Title: Protein abundance in SARS-CoV-2-infected African green monkey Vero E6 kidney cells (rows 1–271 of 6504)

Vero E6 kidney epithelial cells from the African green monkey were infected with the D614G variant of SARS-CoV-2 at a low multiplicity and harvested 48 h later without drug treatment. The search covered primate and SARS-CoV-2 protein sequences, so viral and host proteins are listed together.

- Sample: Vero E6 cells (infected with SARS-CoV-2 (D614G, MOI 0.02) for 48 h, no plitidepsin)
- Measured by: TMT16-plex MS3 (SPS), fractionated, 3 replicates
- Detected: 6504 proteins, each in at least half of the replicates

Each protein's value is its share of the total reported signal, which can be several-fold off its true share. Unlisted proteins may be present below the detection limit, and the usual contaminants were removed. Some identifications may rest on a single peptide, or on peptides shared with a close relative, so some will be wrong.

1. Alpha-enolase (ENO1): 1.4%
2. Histone H4 (H4C1): 1.2%
3. Plectin (PLEC): 1.2%
4. Neuroblast differentiation-associated protein AHNAK (AHNAK): 1.1%
5. Annexin A2 (ANXA2): 0.94%
6. Myosin-9 (MYH9): 0.86%
7. Protein S100-A6 (S100A6): 0.76%
8. Aldo-keto reductase family 1 member B1 (AKR1B1): 0.75%
9. Keratin, type I cytoskeletal 18 (KRT18): 0.66%
10. Filamin-A (FLNA): 0.63%
11. Filamin-C (FLNC): 0.58%
12. Elongation factor 2 (EEF2): 0.56%
13. Heat shock cognate 71 kDa protein (HSPA8): 0.56%
14. Nucleolin (NCL): 0.48%
15. Profilin-1 (PFN1): 0.47%
16. Nucleophosmin (NPM1): 0.44%
17. Cytoplasmic dynein 1 heavy chain 1 (DYNC1H1): 0.4%
18. Spectrin alpha chain, non-erythrocytic 1 (SPTAN1): 0.37%
19. Small ribosomal subunit protein eS10 (RPS10): 0.37%
20. Clathrin heavy chain 1 (CLTC): 0.37%
21. Heat shock protein HSP 90-beta (HSP90AB1) from Macaca fascicularis: 0.37%
22. Phosphoglycerate kinase 1 (PGK1): 0.37%
23. Spectrin beta chain, non-erythrocytic 1 (SPTBN1): 0.36%
24. Ras GTPase-activating-like protein IQGAP1 (IQGAP1): 0.35%
25. DNA-dependent protein kinase catalytic subunit (PRKDC): 0.35%
26. Filamin-B (FLNB): 0.35%
27. ATP synthase F(1) complex subunit alpha, mitochondrial (ATP5F1A): 0.35%
28. X-ray repair cross-complementing protein 6 (XRCC6): 0.34%
29. 14-3-3 protein zeta/delta (YWHAZ): 0.34%
30. Heterogeneous nuclear ribonucleoproteins A2/B1 (HNRNPA2B1): 0.33%
31. Prelamin-A/C (LMNA): 0.33%
32. Stress-70 protein, mitochondrial (HSPA9): 0.33%
33. Nucleoprotein (N) from Severe acute respiratory syndrome coronavirus 2: 0.32%
34. Large ribosomal subunit protein uL23 (RPL23A): 0.31%
35. Fructose-bisphosphate aldolase A (ALDOA): 0.3%
36. Annexin A4 (ANXA4): 0.29%
37. Elongation factor 1-gamma (EEF1G): 0.28%
38. Protein disulfide-isomerase A4 (PDIA4): 0.27%
39. Peroxiredoxin-1 (PRDX1): 0.27%
40. Endoplasmic reticulum chaperone BiP (HSPA5): 0.26%
41. Heterogeneous nuclear ribonucleoprotein U (HNRNPU): 0.25%
42. Heat shock protein HSP 90-alpha (HSP90AA1): 0.25%
43. Malate dehydrogenase, mitochondrial (MDH2) from Macaca fascicularis: 0.25%
44. Alpha-actinin-4 (ACTN4): 0.25%
45. Annexin A1 (ANXA1): 0.22%
46. ATP-citrate synthase (ACLY): 0.22%
47. Microtubule-associated protein 4 (MAP4): 0.22%
48. Talin-1 (TLN1): 0.21%
49. Large ribosomal subunit protein uL5 (RPL11): 0.21%
50. Nesprin-2 (SYNE2): 0.21%
51. Elongation factor 1-alpha 1 (EEF1A1): 0.21%
52. Protein disulfide-isomerase A3 (PDIA3) from Chlorocebus sabaeus: 0.21%
53. Transitional endoplasmic reticulum ATPase (VCP): 0.2%
54. Trifunctional enzyme subunit alpha, mitochondrial (HADHA): 0.2%
55. Pyruvate kinase PKM (PKM): 0.2%
56. Aconitate hydratase, mitochondrial (ACO2): 0.2%
57. Non-POU domain-containing octamer-binding protein (NONO): 0.19%
58. Fibronectin (FN1): 0.19%
59. Large ribosomal subunit protein uL1 (RPL10A): 0.19%
60. Splicing factor 3B subunit 3 (SF3B3): 0.18%
61. Small ribosomal subunit protein uS3 (RPS3): 0.18%
62. Calreticulin (CALR) from Chlorocebus sabaeus: 0.18%
63. Pre-mRNA-processing-splicing factor 8 (PRPF8): 0.18%
64. Small ribosomal subunit protein uS5 (RPS2): 0.17%
65. Nucleoprotein TPR (TPR): 0.17%
66. Calnexin (CANX) from Pongo abelii: 0.17%
67. Heterogeneous nuclear ribonucleoprotein M (HNRNPM): 0.16%
68. T-complex protein 1 subunit beta (CCT2): 0.16%
69. Small ribosomal subunit protein eS1 (RPS3A): 0.16%
70. Interleukin enhancer-binding factor 3 (ILF3): 0.16%
71. Large ribosomal subunit protein uL11 (RPL12): 0.16%
72. Signal transducer and activator of transcription 1-alpha/beta (STAT1): 0.16%
73. Myosin-10 (MYH10): 0.16%
74. Small ribosomal subunit protein eS12 (RPS12): 0.16%
75. Eukaryotic translation initiation factor 3 subunit A (EIF3A): 0.16%
76. Vinculin (VCL): 0.15%
77. Cofilin-1 (CFL1): 0.15%
78. Aspartate aminotransferase, mitochondrial (GOT2) from Macaca fascicularis: 0.15%
79. T-complex protein 1 subunit theta (CCT8) from Macaca fascicularis: 0.15%
80. Heterogeneous nuclear ribonucleoprotein K (HNRNPK) from Macaca fascicularis: 0.15%
81. Programmed cell death 6-interacting protein (PDCD6IP): 0.15%
82. ATP-dependent RNA helicase A (DHX9): 0.15%
83. Heterogeneous nuclear ribonucleoprotein D0 (HNRNPD): 0.15%
84. Lamin-B1 (LMNB1): 0.15%
85. X-ray repair cross-complementing protein 5 (XRCC5): 0.15%
86. Replicase polyprotein 1ab (rep) from Severe acute respiratory syndrome coronavirus 2: 0.15%
87. MICOS complex subunit MIC60 (IMMT): 0.14%
88. Histone H2A type 1-D (H2AC7/H2AC14/H2AC12/…): 0.14%
89. Translationally-controlled tumor protein (TPT1): 0.14%
90. Puromycin-sensitive aminopeptidase (NPEPPS): 0.14%
91. U5 small nuclear ribonucleoprotein 200 kDa helicase (SNRNP200): 0.14%
92. General transcription factor II-I (GTF2I): 0.14%
93. T-complex protein 1 subunit delta (CCT4): 0.14%
94. Heat shock protein beta-1 (HSPB1): 0.14%
95. Adenosylhomocysteinase (AHCY) from Macaca fascicularis: 0.14%
96. Ran-specific GTPase-activating protein (RANBP1): 0.14%
97. Heat shock protein 105 kDa (HSPH1): 0.14%
98. E3 ubiquitin-protein ligase UBR4 (UBR4): 0.13%
99. Small ribosomal subunit protein eS25 (RPS25): 0.13%
100. Probable ATP-dependent RNA helicase DDX5 (DDX5): 0.13%
101. Leucine-rich PPR motif-containing protein, mitochondrial (LRPPRC): 0.13%
102. 26S proteasome non-ATPase regulatory subunit 3 (PSMD3): 0.13%
103. 14-3-3 protein epsilon (YWHAE): 0.13%
104. Microtubule-actin cross-linking factor 1, isoforms 1/2/3/4/5 (MACF1): 0.13%
105. Large ribosomal subunit protein uL18 (RPL5): 0.13%
106. Glucose-6-phosphate isomerase (GPI) from Macaca fascicularis: 0.13%
107. Myoferlin (MYOF): 0.13%
108. L-lactate dehydrogenase A chain (LDHA) from Macaca fascicularis: 0.13%
109. Dystonin (DST): 0.13%
110. Large ribosomal subunit protein eL20 (RPL18A): 0.13%
111. Ezrin (EZR): 0.12%
112. Poly [ADP-ribose] polymerase 1 (PARP1): 0.12%
113. Bifunctional glutamate/proline--tRNA ligase (EPRS1): 0.12%
114. Heat shock 70 kDa protein 4 (HSPA4): 0.12%
115. Cullin-associated NEDD8-dissociated protein 1 (CAND1): 0.12%
116. T-complex protein 1 subunit epsilon (CCT5): 0.12%
117. Transaldolase (TALDO1): 0.12%
118. Serpin H1 (SERPINH1): 0.12%
119. Stalled ribosome sensor GCN1 (GCN1): 0.12%
120. Far upstream element-binding protein 2 (KHSRP): 0.12%
121. Polypyrimidine tract-binding protein 1 (PTBP1): 0.12%
122. Large ribosomal subunit protein eL15 (RPL15): 0.12%
123. Core histone macro-H2A.1 (MACROH2A1): 0.12%
124. Coronin-1C (CORO1C): 0.12%
125. Multifunctional protein CAD (CAD): 0.11%
126. Dihydropyrimidinase-related protein 5 (DPYSL5): 0.11%
127. Glypican-4 (GPC4): 0.11%
128. Small ribosomal subunit protein eS4 (RPS4X) from Chlorocebus sabaeus: 0.11%
129. ATP synthase F(1) complex subunit beta, mitochondrial (ATP5F1B): 0.11%
130. Large ribosomal subunit protein uL3 (RPL3): 0.11%
131. Vesicle-fusing ATPase (NSF) from Pongo abelii: 0.11%
132. Galectin-3 (LGALS3): 0.11%
133. Stathmin (STMN1): 0.11%
134. Small ribosomal subunit protein eS6 (RPS6): 0.11%
135. Coatomer subunit alpha (COPA): 0.11%
136. High mobility group protein B1 (HMGB1) from Callithrix jacchus: 0.11%
137. Microtubule-associated protein 1B (MAP1B): 0.11%
138. Trifunctional purine biosynthetic protein adenosine-3 (GART): 0.11%
139. 26S proteasome non-ATPase regulatory subunit 1 (PSMD1) from Pongo abelii: 0.1%
140. GTP-binding nuclear protein Ran (RAN): 0.1%
141. LIM and SH3 domain protein 1 (LASP1): 0.1%
142. Splicing factor, proline- and glutamine-rich (SFPQ): 0.1%
143. Kinectin (KTN1): 0.1%
144. Large ribosomal subunit protein uL14 (RPL23): 0.1%
145. Heterogeneous nuclear ribonucleoprotein L (HNRNPL): 0.1%
146. Moesin (MSN): 0.1%
147. Structural maintenance of chromosomes protein 2 (SMC2): 0.1%
148. Fumarate hydratase, mitochondrial (FH): 0.1%
149. ATP-dependent RNA helicase DDX3X (DDX3X): 0.099%
150. Large ribosomal subunit protein eL8 (RPL7A): 0.099%
151. T-complex protein 1 subunit eta (CCT7): 0.098%
152. Exportin-1 (XPO1): 0.097%
153. Fatty acid synthase (FASN): 0.096%
154. Staphylococcal nuclease domain-containing protein 1 (SND1) from Pongo abelii: 0.096%
155. Matrin-3 (MATR3): 0.096%
156. 26S proteasome non-ATPase regulatory subunit 2 (PSMD2): 0.095%
157. Exportin-2 (CSE1L): 0.095%
158. Trifunctional enzyme subunit beta, mitochondrial (HADHB) from Macaca fascicularis: 0.095%
159. Polyadenylate-binding protein 1 (PABPC1): 0.095%
160. rRNA 2'-O-methyltransferase fibrillarin (FBL): 0.094%
161. Proliferation-associated protein 2G4 (PA2G4): 0.094%
162. Protein S100-A4 (S100A4): 0.094%
163. Nucleolar RNA helicase 2 (DDX21): 0.094%
164. Protein RRP5 homolog (PDCD11): 0.092%
165. Small ribosomal subunit protein uS17 (RPS11): 0.092%
166. Nuclear mitotic apparatus protein 1 (NUMA1): 0.092%
167. Elongation factor Tu, mitochondrial (TUFM): 0.091%
168. Small ribosomal subunit protein eS17 (RPS17): 0.091%
169. WD repeat-containing protein 1 (WDR1): 0.09%
170. D-3-phosphoglycerate dehydrogenase (PHGDH): 0.09%
171. Transgelin-2 (TAGLN2): 0.089%
172. Spike glycoprotein (S) from Severe acute respiratory syndrome coronavirus 2: 0.089%
173. Transcription intermediary factor 1-beta (TRIM28): 0.089%
174. Nuclear migration protein nudC (NUDC): 0.088%
175. DNA damage-binding protein 1 (DDB1) from Chlorocebus sabaeus: 0.088%
176. Glucose-6-phosphate 1-dehydrogenase (G6PD): 0.088%
177. Large ribosomal subunit protein uL2 (RPL8): 0.088%
178. Prohibitin-2 (PHB2): 0.087%
179. Isoleucine--tRNA ligase, cytoplasmic (IARS1): 0.087%
180. Integrin alpha-V (ITGAV): 0.087%
181. Small ribosomal subunit protein uS2 (RPSA) from Chlorocebus sabaeus: 0.087%
182. Phosphoglycerate mutase 1 (PGAM1): 0.087%
183. Peptidyl-prolyl cis-trans isomerase A (PPIA) from Chlorocebus sabaeus: 0.086%
184. 26S proteasome non-ATPase regulatory subunit 11 (PSMD11): 0.086%
185. Structural maintenance of chromosomes protein 3 (SMC3): 0.086%
186. Small ribosomal subunit protein eS24 (RPS24) from Pongo abelii: 0.086%
187. Probable ATP-dependent RNA helicase DDX17 (DDX17): 0.085%
188. ORF9b protein (9b) from Severe acute respiratory syndrome coronavirus 2: 0.085%
189. Citrate synthase, mitochondrial (CS) from Macaca fascicularis: 0.084%
190. Annexin A6 (ANXA6): 0.084%
191. Proliferating cell nuclear antigen (PCNA): 0.083%
192. Large ribosomal subunit protein uL30 (RPL7) from Macaca fascicularis: 0.083%
193. SUMO-activating enzyme subunit 2 (UBA2): 0.083%
194. Large ribosomal subunit protein eL30 (RPL30): 0.083%
195. Structural maintenance of chromosomes protein 4 (SMC4): 0.082%
196. Eukaryotic translation initiation factor 3 subunit C (EIF3C): 0.082%
197. 60 kDa heat shock protein, mitochondrial (HSPD1): 0.081%
198. Insulin-degrading enzyme (IDE): 0.081%
199. Dolichyl-diphosphooligosaccharide--protein glycosyltransferase subunit 1 (RPN1) from Macaca fascicularis: 0.081%
200. Peptidyl-prolyl cis-trans isomerase B (PPIB): 0.08%
201. Cytoskeleton-associated protein 4 (CKAP4): 0.08%
202. Lon protease homolog, mitochondrial (LONP1): 0.08%
203. Small ubiquitin-related modifier 2 (SUMO2): 0.08%
204. DNA replication licensing factor MCM3 (MCM3) from Pongo abelii: 0.079%
205. 6-phosphogluconate dehydrogenase, decarboxylating (PGD): 0.079%
206. Structural maintenance of chromosomes protein 1A (SMC1A): 0.079%
207. Proteasome subunit alpha type-1 (PSMA1): 0.079%
208. ATP-dependent RNA helicase DHX15 (DHX15): 0.079%
209. Valine--tRNA ligase (VARS1): 0.078%
210. GMP synthase [glutamine-hydrolyzing] (GMPS): 0.078%
211. Splicing factor 3B subunit 2 (SF3B2): 0.078%
212. Utrophin (UTRN): 0.077%
213. Heat shock 70 kDa protein 1A (HSPA1A/HSPA1B): 0.077%
214. Glutamine--fructose-6-phosphate aminotransferase [isomerizing] 1 (GFPT1): 0.077%
215. Integrin beta-1 (ITGB1): 0.077%
216. Heterogeneous nuclear ribonucleoprotein A3 (HNRNPA3): 0.076%
217. Arginine--tRNA ligase, cytoplasmic (RARS1): 0.076%
218. Ubiquitin-like modifier-activating enzyme 1 (UBA1): 0.076%
219. 26S proteasome regulatory subunit 4 (PSMC1): 0.076%
220. ELAV-like protein 1 (ELAVL1): 0.076%
221. Dynein light chain 1, cytoplasmic (DYNLL1): 0.076%
222. Glutamine--tRNA ligase (QARS1): 0.075%
223. FACT complex subunit SPT16 (SUPT16H): 0.075%
224. Early endosome antigen 1 (EEA1): 0.075%
225. Kinesin-1 heavy chain (KIF5B): 0.075%
226. Importin-5 (IPO5): 0.075%
227. DNA replication licensing factor MCM4 (MCM4): 0.074%
228. ATP-dependent translocase ABCB1 (ABCB1): 0.074%
229. Aldehyde dehydrogenase 1A1 (ALDH1A1): 0.074%
230. Malate dehydrogenase, cytoplasmic (MDH1): 0.073%
231. Tripeptidyl-peptidase 2 (TPP2): 0.072%
232. Cell cycle and apoptosis regulator protein 2 (CCAR2) from Pongo abelii: 0.072%
233. E3 ubiquitin-protein ligase RNF213 (RNF213): 0.072%
234. Creatine kinase B-type (CKB): 0.072%
235. Splicing factor 3B subunit 1 (SF3B1): 0.072%
236. CCN family member 1 (CCN1): 0.072%
237. UDP-glucose 6-dehydrogenase (UGDH): 0.071%
238. Hsc70-interacting protein (ST13): 0.071%
239. Acetyl-CoA carboxylase 1 (ACACA): 0.071%
240. Inosine-5'-monophosphate dehydrogenase 2 (IMPDH2): 0.071%
241. Proteasome activator complex subunit 1 (PSME1): 0.071%
242. Ubiquitin carboxyl-terminal hydrolase 9X (USP9X): 0.071%
243. Threonine--tRNA ligase 1, cytoplasmic (TARS1): 0.071%
244. Ribosome-binding protein 1 (RRBP1): 0.071%
245. Ras-related protein Rab-5C (RAB5C): 0.071%
246. Heterogeneous nuclear ribonucleoprotein H (HNRNPH1): 0.07%
247. Dynamin-1-like protein (DNM1L): 0.07%
248. Myosin light polypeptide 6 (MYL6): 0.07%
249. Glutamate dehydrogenase 1, mitochondrial (GLUD1): 0.07%
250. Cytoskeleton-associated protein 5 (CKAP5): 0.07%
251. Heterogeneous nuclear ribonucleoprotein U-like protein 2 (HNRNPUL2): 0.069%
252. Actin-related protein 2 (ACTR2): 0.069%
253. Periplakin (PPL): 0.069%
254. NAD-dependent malic enzyme, mitochondrial (ME2): 0.068%
255. 10 kDa heat shock protein, mitochondrial (HSPE1): 0.068%
256. Septin-7 (SEPTIN7): 0.068%
257. Importin subunit beta-1 (KPNB1): 0.068%
258. Calpain small subunit 1 (CAPNS1): 0.068%
259. Eukaryotic translation initiation factor 3 subunit L (EIF3L): 0.068%
260. Small ribosomal subunit protein uS7 (RPS5): 0.067%
261. Large ribosomal subunit protein eL29 (RPL29) from Macaca fascicularis: 0.067%
262. DNA topoisomerase 1 (TOP1) from Chlorocebus sabaeus: 0.067%
263. Activated RNA polymerase II transcriptional coactivator p15 (SUB1): 0.067%
264. DNA replication licensing factor MCM5 (MCM5): 0.066%
265. Protein arginine N-methyltransferase 1 (PRMT1): 0.066%
266. Large ribosomal subunit protein eL21 (RPL21): 0.066%
267. Pre-mRNA-processing factor 6 (PRPF6): 0.066%
268. Small ribosomal subunit protein uS13 (RPS18): 0.066%
269. Large ribosomal subunit protein uL16 (RPL10): 0.066%
270. Eukaryotic translation initiation factor 4 gamma 1 (EIF4G1): 0.065%
271. Elongation factor 1-beta (EEF1B2): 0.065%

The SARS-CoV-2 nucleoprotein ranks among the most abundant proteins in the cell, alongside glycolytic enzymes, cytoskeletal scaffolds and chaperones. This reflects the large amount of nucleocapsid made during active replication.